CNN2 – Calponin-2, Bos taurus [Q3SYU6]

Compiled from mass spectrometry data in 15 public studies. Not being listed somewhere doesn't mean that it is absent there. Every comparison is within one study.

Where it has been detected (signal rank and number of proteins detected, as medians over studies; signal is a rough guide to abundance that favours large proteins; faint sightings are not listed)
- endometrial epithelial cells	no. 130 of 1700 (1 study)
- milk somatic cells	no. 240 of 1500 (1 study)
- MDBK cells	no. 510 of 3100 (1 study)
- granulosa cells	no. 590 of 4100 (1 study)
- MDBK cells (Bos taurus with Caprine alphaherpesvirus 1)	no. 520 of 3100 (1 study)
- peripheral blood lymphocytes	no. 620 of 1900 (1 study)
- soft palate epithelial cells (Bos taurus with Foot-and-mouth disease virus)	no. 870 of 2400 (1 study)
- kidney	no. 1500 of 5200 (1 study)
- rumen epithelium	no. 1300 of 3000 (1 study)
- myoblasts	no. 1800 of 4800 (1 study)
- corpus luteum	no. 1200 of 1700 (1 study)
- blastocyst	no. 1300 of 2000 (1 study)
- submandibular gland	no. 1700 of 3100 (1 study)
- testis	no. 2200 of 4400 (1 study)
- anterior pituitary	no. 2200 of 3800 (1 study)

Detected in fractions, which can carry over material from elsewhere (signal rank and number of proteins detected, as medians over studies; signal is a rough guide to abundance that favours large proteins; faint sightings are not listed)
- oviduct, decellularized extracellular matrix	no. 530 of 2500 (1 study)
- ovarian medulla, decellularized extracellular matrix	no. 520 of 2200 (1 study)
- ovarian cortex, decellularized extracellular matrix	no. 490 of 1900 (1 study)

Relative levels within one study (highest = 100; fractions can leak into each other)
- oviduct decellularized extracellular matrix 100, ovarian cortex decellularized extracellular matrix 97, ovarian medulla decellularized extracellular matrix 86, endometrium decellularized extracellular matrix 45

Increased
- estrous cycle day >18 vs day 13-17 (regression), in corpus luteum of German Fleckvieh dairy cows: 2.1x (n=8)
- conventional differentiation medium vs undifferentiated myoblasts in myoblast medium, in primary bovine myoblast lines derived from skeletal muscle and expanded in culture: 1.7x (n=2)

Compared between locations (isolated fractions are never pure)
- endometrium vs oviduct, in Bos taurus decellularized extracellular matrix: 1.9x lower (n=10)